== Proteins captured by biotinylated lncRNA NUDT6 versus a control RNA from human aortic smooth muscle cell lysate ==

NUDT6 is a long non-coding RNA transcribed antisense to the FGF2 gene and is more highly expressed in abdominal aortic aneurysm tissue than in normal aorta. To find proteins it binds, biotinylated NUDT6 RNA or a biotinylated control RNA was incubated with lysate from human aortic smooth muscle cells and captured on beads. The bound proteins were then identified and quantified by label-free mass spectrometry.

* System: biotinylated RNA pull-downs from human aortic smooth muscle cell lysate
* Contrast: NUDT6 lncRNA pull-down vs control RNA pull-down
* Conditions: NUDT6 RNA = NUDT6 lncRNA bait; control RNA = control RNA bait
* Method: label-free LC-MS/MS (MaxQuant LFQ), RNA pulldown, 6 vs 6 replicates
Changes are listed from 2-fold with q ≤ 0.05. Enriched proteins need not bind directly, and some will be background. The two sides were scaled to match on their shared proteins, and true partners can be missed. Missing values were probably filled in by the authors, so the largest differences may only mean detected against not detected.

Of 580 proteins tested, 17 were enriched.

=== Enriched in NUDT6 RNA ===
CSRP1 (Cysteine and glycine-rich protein 1): 30x, 6/6 agree, q=0.001; SUPT16H (FACT complex subunit SPT16): 5.4x, 6/6 agree, q=0.03; NUFIP2 (FMR1-interacting protein NUFIP2): 5.3x, 6/6 agree, q=0.02; HNRNPA1/HNRNPA1L3/HNRNPA1L2 (Heterogeneous nuclear ribonucleoprotein A1): 4.5x, 6/6 agree, q=0.001; HEXIM1 (Protein HEXIM1): 4.4x, 6/6 agree, q=0.006; NONO (Non-POU domain-containing octamer-binding protein): 4.3x, 6/6 agree, q=0.007; GOLIM4 (Golgi integral membrane protein 4): 3.6x, 6/6 agree, q=0.05; AMPD2 (AMP deaminase 2): 3.3x, 6/6 agree, q=0.05; SFPQ (Splicing factor, proline- and glutamine-rich): 3.3x, 6/6 agree, q=0.001; HNRNPA2B1 (Heterogeneous nuclear ribonucleoproteins A2/B1): 3.1x, 6/6 agree, q=0.03; SYNCRIP (Heterogeneous nuclear ribonucleoprotein Q): 3x, 6/6 agree, q=5e-09; OSBPL3 (Oxysterol-binding protein-related protein 3): 2.6x, 6/6 agree, q=0.05; WFS1 (Wolframin): 2.4x, 6/6 agree, q=0.05; TXLNA (Alpha-taxilin): 2.4x, 6/6 agree, q=0.02; BTF3 (Transcription factor BTF3): 2.3x, 6/6 agree, q=0.01; G3BP1 (Ras GTPase-activating protein-binding protein 1): 2.2x, 6/6 agree, q=0.02; SUB1 (Activated RNA polymerase II transcriptional coactivator p15): 2.2x, 6/6 agree, q=0.008.

Many enriched proteins are known RNA-binding factors, including hnRNP A1, A2/B1 and Q, the paraspeckle proteins NONO and SFPQ, and the stress-granule protein G3BP1. CSRP1, a LIM-domain protein involved in smooth muscle differentiation, stands out with by far the strongest enrichment. Binding was tested in lysate, so it shows which proteins can bind the RNA and not necessarily which do so inside the cell.